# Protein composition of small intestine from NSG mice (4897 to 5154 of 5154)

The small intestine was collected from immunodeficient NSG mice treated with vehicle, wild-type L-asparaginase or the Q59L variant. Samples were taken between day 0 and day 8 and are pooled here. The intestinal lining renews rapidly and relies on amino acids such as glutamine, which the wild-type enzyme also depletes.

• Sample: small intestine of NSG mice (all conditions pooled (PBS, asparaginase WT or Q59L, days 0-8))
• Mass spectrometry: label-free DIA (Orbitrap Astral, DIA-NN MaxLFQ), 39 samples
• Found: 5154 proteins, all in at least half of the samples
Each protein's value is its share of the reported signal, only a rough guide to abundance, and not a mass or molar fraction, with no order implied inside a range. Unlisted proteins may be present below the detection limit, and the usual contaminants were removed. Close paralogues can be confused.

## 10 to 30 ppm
{"Gene": "Aff4", "Name": "AF4/FMR2 family member 4"}
{"Gene": "Arhgef18", "Name": "Rho guanine nucleotide exchange factor 18"}
{"Gene": "Bet1", "Name": "BET1 homolog"}
{"Gene": "Cd14", "Name": "Monocyte differentiation antigen CD14"}
{"Gene": "Cend1", "Name": "Cell cycle exit and neuronal differentiation protein 1"}
{"Gene": "Cnot6l", "Name": "CCR4-NOT transcription complex subunit 6-like"}
{"Gene": "Cubn", "Name": "Cubilin"}
{"Gene": "Dbr1", "Name": "Lariat debranching enzyme"}
{"Gene": "Ddx20", "Name": "Probable ATP-dependent RNA helicase DDX20"}
{"Gene": "Dhx57", "Name": "Putative ATP-dependent RNA helicase DHX57"}
{"Gene": "DSCC1", "Name": "Sister chromatid cohesion protein DCC1"}
{"Gene": "Eci3", "Name": "Enoyl-CoA delta isomerase 3, peroxisomal"}
{"Gene": "Eef1akmt2", "Name": "EEF1A lysine methyltransferase 2"}
{"Gene": "Efr3b", "Name": "Protein EFR3 homolog B"}
{"Gene": "Epb42", "Name": "Protein 4.2"}
{"Gene": "Erbb2", "Name": "Receptor tyrosine-protein kinase erbB-2"}
{"Gene": "Exoc6", "Name": "Exocyst complex component 6"}
{"Gene": "Faah", "Name": "Fatty-acid amide hydrolase 1"}
{"Gene": "Fam177a1", "Name": "Protein FAM177A1"}
{"Gene": "Fggy", "Name": "FGGY carbohydrate kinase domain-containing protein"}
{"Gene": "Frmd8", "Name": "FERM domain-containing protein 8"}
{"Gene": "Fv4", "Name": "Retrovirus-related Env polyprotein from Fv-4 locus"}
{"Gene": "Gdpd2", "Name": "Glycerophosphoinositol inositolphosphodiesterase GDPD2"}
{"Gene": "Herc1", "Name": "HECT-type E3 ubiquitin transferase"}
{"Gene": "Hikeshi", "Name": "Protein Hikeshi"}
{"Gene": "Ifi44", "Name": "Interferon-induced protein 44"}
{"Gene": "Ints10", "Name": "Integrator complex subunit 10"}
{"Gene": "Ints4", "Name": "Integrator complex subunit 4"}
{"Gene": "Isca1", "Name": "Iron-sulfur cluster assembly 1 homolog, mitochondrial"}
{"Gene": "Kiaa1671", "Name": "Uncharacterized protein KIAA1671"}
{"Gene": "Kif3a", "Name": "Kinesin-like protein KIF3A"}
{"Gene": "Map4k4", "Name": "Mitogen-activated protein kinase kinase kinase kinase 4"}
{"Gene": "Matn2", "Name": "Matrilin-2"}
{"Gene": "Mbnl2", "Name": "Muscleblind-like protein 2"}
{"Gene": "Meis1", "Name": "Homeobox protein Meis1"}
{"Gene": "Mff", "Name": "Mitochondrial fission factor"}
{"Gene": "Mid1ip1", "Name": "Mid1-interacting protein 1"}
{"Gene": "Morf4l1", "Name": "Mortality factor 4-like protein 1"}
{"Gene": "Mospd2", "Name": "Motile sperm domain-containing protein 2"}
{"Gene": "Nmnat3", "Name": "Nicotinamide/nicotinic acid mononucleotide adenylyltransferase 3"}
{"Gene": "Pcf11", "Name": "Pre-mRNA cleavage complex 2 protein Pcf11"}
{"Gene": "Pde9a", "Name": "High affinity cGMP-specific 3',5'-cyclic phosphodiesterase 9A"}
{"Gene": "Phldb3", "Name": "Pleckstrin homology like domain, family B, member 3"}
{"Gene": "Pnpla6", "Name": "Patatin-like phospholipase domain-containing protein 6"}
{"Gene": "Q922M7", "Name": "Ashwin"}
{"Gene": "R3hcc1l", "Name": "Coiled-coil domain-containing protein R3HCC1L"}
{"Gene": "Rab3ip", "Name": "Rab-3A-interacting protein"}
{"Gene": "Rbfa", "Name": "Putative ribosome-binding factor A, mitochondrial"}
{"Gene": "Rbm15b", "Name": "Putative RNA-binding protein 15B"}
{"Gene": "Rbm4", "Name": "RNA-binding protein 4"}
{"Gene": "Rin3", "Name": "Ras and Rab interactor 3"}
{"Gene": "Rnf25", "Name": "E3 ubiquitin-protein ligase RNF25"}
{"Gene": "Robo2", "Name": "Roundabout homolog 2"}
{"Gene": "Rpf2", "Name": "Ribosome production factor 2 homolog"}
{"Gene": "Rragd", "Name": "Ras-related GTP-binding protein D"}
{"Gene": "Sel1l3", "Name": "Protein sel-1 homolog 3"}
{"Gene": "Sema6a", "Name": "Semaphorin-6A"}
{"Gene": "Shkbp1", "Name": "SH3KBP1-binding protein 1"}
{"Gene": "Tada3", "Name": "Transcriptional adapter 3"}
{"Gene": "Taf4", "Name": "TATA-box binding protein associated factor 4"}
{"Gene": "Them4", "Name": "Acyl-coenzyme A thioesterase THEM4"}
{"Gene": "Tor2a", "Name": "Torsin-2A"}
{"Gene": "Trim65", "Name": "E3 ubiquitin-protein ligase TRIM65"}
{"Gene": "Trmt1", "Name": "tRNA (guanine(26)-N(2))-dimethyltransferase"}
{"Gene": "Vps16", "Name": "Vacuolar protein sorting-associated protein 16 homolog"}
{"Gene": "Wdr26", "Name": "WD repeat-containing protein 26"}
{"Gene": "Zhx2", "Name": "Zinc fingers and homeoboxes protein 2"}
{"Gene": "Zmym3", "Name": "Zinc finger MYM-type protein 3"}

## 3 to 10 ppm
{"Gene": "Aatf", "Protein name": "Protein AATF"}
{"Gene": "Agfg2", "Protein name": "Arf-GAP domain and FG repeat-containing protein 2"}
{"Gene": "Ahsa2", "Protein name": "Activator of 90 kDa heat shock protein ATPase homolog 2"}
{"Gene": "Amn", "Protein name": "Protein amnionless"}
{"Gene": "Anapc10", "Protein name": "Anaphase-promoting complex subunit 10"}
{"Gene": "Arap2", "Protein name": "Arf-GAP with Rho-GAP domain, ANK repeat and PH domain-containing protein 2"}
{"Gene": "Arhgap10", "Protein name": "Rho GTPase-activating protein 10"}
{"Gene": "Arhgef17", "Protein name": "Rho guanine nucleotide exchange factor 17"}
{"Gene": "Arid4a", "Protein name": "AT-rich interactive domain-containing protein 4A"}
{"Gene": "Arl13b", "Protein name": "ADP-ribosylation factor-like protein 13B"}
{"Gene": "Arnt", "Protein name": "Aryl hydrocarbon receptor nuclear translocator"}
{"Gene": "Asdurf", "Protein name": "Asnsd1 upstream reading frame"}
{"Gene": "Atad2", "Protein name": "ATPase family AAA domain-containing protein 2"}
{"Gene": "Atxn1", "Protein name": "Ataxin-1"}
{"Gene": "Bcl9", "Protein name": "B-cell CLL/lymphoma 9 protein"}
{"Gene": "Becn1", "Protein name": "Beclin-1"}
{"Gene": "Bltp1", "Protein name": "Bridge-like lipid transfer protein family member 1"}
{"Gene": "Brpf1", "Protein name": "Peregrin"}
{"Gene": "Brpf3", "Protein name": "Bromodomain and PHD finger-containing protein 3"}
{"Gene": "Cacnb2", "Protein name": "Voltage-dependent L-type calcium channel subunit beta-2"}
{"Gene": "Ccdc88c", "Protein name": "Protein Daple"}
{"Gene": "Ccnk", "Protein name": "Cyclin-K"}
{"Gene": "Cdh2", "Protein name": "Cadherin-2"}
{"Gene": "Cdkn2c", "Protein name": "Cyclin-dependent kinase 4 inhibitor C"}
{"Gene": "Cela2a", "Protein name": "Chymotrypsin-like elastase family member 2A"}
{"Gene": "Cenpc", "Protein name": "Centromere protein C"}
{"Gene": "Cftr", "Protein name": "Cystic fibrosis transmembrane conductance regulator"}
{"Gene": "Chac2", "Protein name": "Putative glutathione-specific gamma-glutamylcyclotransferase 2"}
{"Gene": "Cib1", "Protein name": "Calcium and integrin-binding protein 1"}
{"Gene": "Clmp", "Protein name": "CXADR-like membrane protein"}
{"Gene": "Cnot11", "Protein name": "CCR4-NOT transcription complex subunit 11"}
{"Gene": "Cpe", "Protein name": "Carboxypeptidase E"}
{"Gene": "Cyp2u1", "Protein name": "Cytochrome P450 2U1"}
{"Gene": "Dapp1", "Protein name": "Dual adapter for phosphotyrosine and 3-phosphotyrosine and 3-phosphoinositide"}
{"Gene": "Dclk1", "Protein name": "Serine/threonine-protein kinase DCLK1"}
{"Gene": "Ddx10", "Protein name": "Probable ATP-dependent RNA helicase DDX10"}
{"Gene": "Depdc7", "Protein name": "DEP domain-containing protein 7"}
{"Gene": "Dlgap5", "Protein name": "Disks large-associated protein 5"}
{"Gene": "Dmap1", "Protein name": "DNA methyltransferase 1-associated protein 1"}
{"Gene": "Dnajb14", "Protein name": "DnaJ homolog subfamily B member 14"}
{"Gene": "Dnajc21", "Protein name": "DnaJ homolog subfamily C member 21"}
{"Gene": "Dnmbp", "Protein name": "Dynamin-binding protein"}
{"Gene": "Dock6", "Protein name": "Dedicator of cytokinesis protein 6"}
{"Gene": "Dpcd", "Protein name": "Protein DPCD"}
{"Gene": "Ehmt2", "Protein name": "Histone-lysine N-methyltransferase EHMT2"}
{"Gene": "Eif2ak3", "Protein name": "Eukaryotic translation initiation factor 2-alpha kinase 3"}
{"Gene": "Ell", "Protein name": "RNA polymerase II elongation factor ELL"}
{"Gene": "Eya3", "Protein name": "Protein phosphatase EYA3"}
{"Gene": "Fam117b", "Protein name": "Protein FAM117B"}
{"Gene": "Fbln2", "Protein name": "Fibulin-2"}
{"Gene": "Fez2", "Protein name": "Fasciculation and elongation protein zeta-2"}
{"Gene": "Fhip1b", "Protein name": "FHF complex subunit HOOK-interacting protein 1B"}
{"Gene": "Fhl3", "Protein name": "Four and a half LIM domains protein 3"}
{"Gene": "Flvcr1", "Protein name": "Choline/ethanolamine transporter FLVCR1"}
{"Gene": "Fmn1", "Protein name": "Formin-1"}
{"Gene": "Fsd1l", "Protein name": "FSD1-like protein"}
{"Gene": "Fut11", "Protein name": "GDP-fucose protein O-fucosyltransferase 4"}
{"Gene": "Gcnt4", "Protein name": "Beta-1,3-galactosyl-O-glycosyl-glycoprotein beta-1,6-N-acetylglucosaminyltransferase 4"}
{"Gene": "Gigyf1", "Protein name": "GRB10-interacting GYF protein 1"}
{"Gene": "Gmeb1", "Protein name": "Glucocorticoid modulatory element-binding protein 1"}
{"Gene": "Gmip", "Protein name": "GEM-interacting protein"}
{"Gene": "Gtf2h1", "Protein name": "General transcription factor IIH subunit 1"}
{"Gene": "Helz", "Protein name": "Probable helicase with zinc finger domain"}
{"Gene": "Hk3", "Protein name": "Hexokinase-3"}
{"Gene": "Homer1", "Protein name": "Homer protein homolog 1"}
{"Gene": "Hpf1", "Protein name": "Histone PARylation factor 1"}
{"Gene": "Inava", "Protein name": "Innate immunity activator protein"}
{"Gene": "Ints12", "Protein name": "Integrator complex subunit 12"}
{"Gene": "Ints2", "Protein name": "Integrator complex subunit 2"}
{"Gene": "Ipo8", "Protein name": "Importin-8"}
{"Gene": "Irak2", "Protein name": "Interleukin-1 receptor-associated kinase-like 2"}
{"Gene": "Jcad", "Protein name": "Junctional cadherin 5-associated protein"}
{"Gene": "Kdm3a", "Protein name": "Lysine-specific demethylase 3A"}
{"Gene": "Klf3", "Protein name": "Krueppel-like factor 3"}
{"Gene": "Klhl9", "Protein name": "Kelch-like protein 9"}
{"Gene": "Klkb1", "Protein name": "Plasma kallikrein"}
{"Gene": "Kmt2c", "Protein name": "Histone-lysine N-methyltransferase 2C"}
{"Gene": "Knstrn", "Protein name": "Small kinetochore-associated protein"}
{"Gene": "Lipt1", "Protein name": "Lipoyl amidotransferase LIPT1, mitochondrial"}
{"Gene": "Map2k7", "Protein name": "Dual specificity mitogen-activated protein kinase kinase 7"}
{"Gene": "Mast1", "Protein name": "Microtubule-associated serine/threonine-protein kinase 1"}
{"Gene": "Mettl2", "Protein name": "tRNA N(3)-cytidine methyltransferase METTL2"}
{"Gene": "Mfsd5", "Protein name": "Molybdate-anion transporter"}
{"Gene": "Mgrn1", "Protein name": "E3 ubiquitin-protein ligase MGRN1"}
{"Gene": "Mid2", "Protein name": "Probable E3 ubiquitin-protein ligase MID2"}
{"Gene": "Mkrn1", "Protein name": "E3 ubiquitin-protein ligase makorin-1"}
{"Gene": "Mospd1", "Protein name": "Motile sperm domain-containing protein 1"}
{"Gene": "Mpeg1", "Protein name": "Macrophage-expressed gene 1 protein"}
{"Gene": "Mptx1", "Protein name": "Mucosal pentraxin"}
{"Gene": "Msantd4", "Protein name": "Myb/SANT-like DNA-binding domain-containing protein 4"}
{"Gene": "Msto1", "Protein name": "Protein misato homolog 1"}
{"Gene": "Mtnd4", "Protein name": "NADH-ubiquinone oxidoreductase chain 4"}
{"Gene": "Mul1", "Protein name": "Mitochondrial ubiquitin ligase activator of NFKB 1"}
{"Gene": "Mxra8", "Protein name": "Matrix remodeling-associated protein 8"}
{"Gene": "Nab1", "Protein name": "NGFI-A-binding protein 1"}
{"Gene": "Nanp", "Protein name": "N-acylneuraminate-9-phosphatase"}
{"Gene": "Necab1", "Protein name": "N-terminal EF-hand calcium-binding protein 1"}
{"Gene": "Nepro", "Protein name": "Nucleolus and neural progenitor protein"}
{"Gene": "Nfatc2", "Protein name": "Nuclear factor of activated T-cells, cytoplasmic 2"}
{"Gene": "Ngdn", "Protein name": "Neuroguidin"}
{"Gene": "Nrbp2", "Protein name": "Nuclear receptor-binding protein 2"}
{"Gene": "Pex1", "Protein name": "Peroxisomal ATPase PEX1"}
{"Gene": "Phf12", "Protein name": "PHD finger protein 12"}
{"Gene": "Phf23", "Protein name": "PHD finger protein 23"}
{"Gene": "Phpt1", "Protein name": "14 kDa phosphohistidine phosphatase"}
{"Gene": "Piezo1", "Protein name": "Piezo-type mechanosensitive ion channel component 1"}
{"Gene": "Pja1", "Protein name": "E3 ubiquitin-protein ligase Praja-1"}
{"Gene": "Pkia", "Protein name": "cAMP-dependent protein kinase inhibitor alpha"}
{"Gene": "Plcb1", "Protein name": "1-phosphatidylinositol 4,5-bisphosphate phosphodiesterase beta-1"}
{"Gene": "Plekhg3", "Protein name": "Pleckstrin homology domain-containing family G member 3"}
{"Gene": "Pltp", "Protein name": "Phospholipid transfer protein"}
{"Gene": "Plxna4", "Protein name": "Plexin-A4"}
{"Gene": "Ppip5k1", "Protein name": "Inositol hexakisphosphate and diphosphoinositol-pentakisphosphate kinase 1"}
{"Gene": "Ppm1k", "Protein name": "Protein phosphatase Mn(2+)-dependent 1K"}
{"Gene": "Ppp1r37", "Protein name": "Protein phosphatase 1 regulatory subunit 37"}
{"Gene": "Ppp4r3b", "Protein name": "Serine/threonine-protein phosphatase 4 regulatory subunit 3B"}
{"Gene": "Prkab2", "Protein name": "5'-AMP-activated protein kinase subunit beta-2"}
{"Gene": "Prkce", "Protein name": "Protein kinase C epsilon type"}
{"Gene": "Prmt9", "Protein name": "Protein arginine N-methyltransferase 9"}
{"Gene": "Prorp", "Protein name": "Mitochondrial ribonuclease P catalytic subunit"}
{"Gene": "Proser2", "Protein name": "Proline and serine-rich protein 2"}
{"Gene": "Prr12", "Protein name": "Proline-rich protein 12"}
{"Gene": "Ptprs", "Protein name": "Receptor-type tyrosine-protein phosphatase S"}
{"Gene": "Pus7l", "Protein name": "Pseudouridylate synthase PUS7L"}
{"Gene": "Qsox1", "Protein name": "Sulfhydryl oxidase 1"}
{"Gene": "Rab1b", "Protein name": "Ras-related protein Rab-1B"}
{"Gene": "Rae1", "Protein name": "mRNA export factor"}
{"Gene": "Relb", "Protein name": "Transcription factor RelB"}
{"Gene": "Rfx5", "Protein name": "DNA-binding protein Rfx5"}
{"Gene": "Rictor", "Protein name": "Rapamycin-insensitive companion of mTOR"}
{"Gene": "Riok1", "Protein name": "Serine/threonine-protein kinase RIO1"}
{"Gene": "Rpp25", "Protein name": "Ribonuclease P protein subunit p25"}
{"Gene": "Rprd1a", "Protein name": "Regulation of nuclear pre-mRNA domain-containing protein 1A"}
{"Gene": "Rps6ka4", "Protein name": "Ribosomal protein S6 kinase alpha-4"}
{"Gene": "Rpusd4", "Protein name": "Pseudouridylate synthase RPUSD4, mitochondrial"}
{"Gene": "Rxrb", "Protein name": "Retinoic acid receptor RXR-beta"}
{"Gene": "Scg3", "Protein name": "Secretogranin-3"}
{"Gene": "Sdcbp2", "Protein name": "Syntenin-2"}
{"Gene": "Setd2", "Protein name": "Histone-lysine N-methyltransferase SETD2"}
{"Gene": "Sh3bp2", "Protein name": "SH3 domain-binding protein 2"}
{"Gene": "Slc22a5", "Protein name": "Organic cation/carnitine transporter 2"}
{"Gene": "Slc2a4", "Protein name": "Solute carrier family 2, facilitated glucose transporter member 4"}
{"Gene": "Slc6a4", "Protein name": "Sodium-dependent serotonin transporter"}
{"Gene": "Slco2b1", "Protein name": "Solute carrier organic anion transporter family member 2B1"}
{"Gene": "Smarcal1", "Protein name": "SWI/SNF-related matrix-associated actin-dependent regulator of chromatin subfamily A-like protein 1"}
{"Gene": "Smpd4", "Protein name": "Sphingomyelin phosphodiesterase 4"}
{"Gene": "Snca", "Protein name": "Alpha-synuclein"}
{"Gene": "Snx20", "Protein name": "Sorting nexin-20"}
{"Gene": "Sos2", "Protein name": "Son of sevenless homolog 2"}
{"Gene": "Speg", "Protein name": "Striated muscle-specific serine/threonine-protein kinase"}
{"Gene": "Spty2d1", "Protein name": "Protein SPT2 homolog"}
{"Gene": "Stx2", "Protein name": "Syntaxin-2"}
{"Gene": "Suco", "Protein name": "SUN domain-containing ossification factor"}
{"Gene": "Sumf1", "Protein name": "Formylglycine-generating enzyme"}
{"Gene": "Szrd1", "Protein name": "SUZ RNA-binding domain-containing"}
{"Gene": "Tab2", "Protein name": "TGF-beta-activated kinase 1 and MAP3K7-binding protein 2"}
{"Gene": "Tab3", "Protein name": "TGF-beta-activated kinase 1 and MAP3K7-binding protein 3"}
{"Gene": "Taf3", "Protein name": "Transcription initiation factor TFIID subunit 3"}
{"Gene": "Tank", "Protein name": "TRAF family member-associated NF-kappa-B activator"}
{"Gene": "Tceal5", "Protein name": "Transcription elongation factor A protein-like 5"}
{"Gene": "Tcf12", "Protein name": "Transcription factor 12"}
{"Gene": "Terf2ip", "Protein name": "Telomeric repeat-binding factor 2-interacting protein 1"}
{"Gene": "Tfcp2l1", "Protein name": "Transcription factor CP2-like protein 1"}
{"Gene": "Tfdp1", "Protein name": "Transcription factor Dp-1"}
{"Gene": "Tmc4", "Protein name": "Voltage-gated chloride channel TMC4"}
{"Gene": "Tmem176b", "Protein name": "Transmembrane protein 176B"}
{"Gene": "Tmem181a", "Protein name": "Transmembrane protein 181A"}
{"Gene": "Tmod2", "Protein name": "Tropomodulin-2"}
{"Gene": "Tnrc18", "Protein name": "Trinucleotide repeat-containing gene 18 protein"}
{"Gene": "Trim26", "Protein name": "Tripartite motif-containing protein 26"}
{"Gene": "Tsen2", "Protein name": "tRNA-splicing endonuclease subunit Sen2"}
{"Gene": "Ube2g1", "Protein name": "Ubiquitin-conjugating enzyme E2 G1"}
{"Gene": "Urb1", "Protein name": "Nucleolar pre-ribosomal-associated protein 1"}
{"Gene": "Utp11", "Protein name": "Probable U3 small nucleolar RNA-associated protein 11"}
{"Gene": "Vps39", "Protein name": "Vam6/Vps39-like protein"}
{"Gene": "Vwf", "Protein name": "von Willebrand factor"}
{"Gene": "Was", "Protein name": "Actin nucleation-promoting factor WAS"}
{"Gene": "Washc1", "Protein name": "WASH complex subunit 1"}
{"Gene": "Washc4", "Protein name": "WASH complex subunit 4"}
{"Gene": "Xpc", "Protein name": "DNA repair protein complementing XP-C cells homolog"}
{"Gene": "Ybx2", "Protein name": "Y-box-binding protein 2"}
{"Gene": "Yju2", "Protein name": "Splicing factor YJU2"}
{"Gene": "Zdhhc3", "Protein name": "Palmitoyltransferase ZDHHC3"}
{"Gene": "Zfp512b", "Protein name": ""}
{"Gene": "Zmym2", "Protein name": "Zinc finger MYM-type protein 2"}
{"Gene": "Znf830", "Protein name": "Zinc finger protein 830"}
{"Gene": "Zng1", "Protein name": "Zinc-regulated GTPase metalloprotein activator 1"}

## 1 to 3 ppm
{"Symbol": "Mthfr", "Name": "Methylenetetrahydrofolate reductase (NADPH)"}
{"Symbol": "Rlim", "Name": "E3 ubiquitin-protein ligase RLIM"}
{"Symbol": "Zc3h7a", "Name": "Zinc finger CCCH type containing 7 A"}